# Chlorocebus sabaeus LIM and SH3 protein 1 (LASP1)

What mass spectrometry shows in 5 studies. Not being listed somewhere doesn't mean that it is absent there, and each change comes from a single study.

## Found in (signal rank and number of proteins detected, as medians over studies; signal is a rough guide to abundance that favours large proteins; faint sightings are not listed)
  COS-7 cells: #330 of 7900 (1 study)
  Vero E6 cells (Chlorocebus sabaeus with Severe acute respiratory syndrome coronavirus 2): #300 of 4300 (4 studies, 140 to 2200)
  Vero E6 cells: #1200 of 5100 (2 studies, 340 to 2100)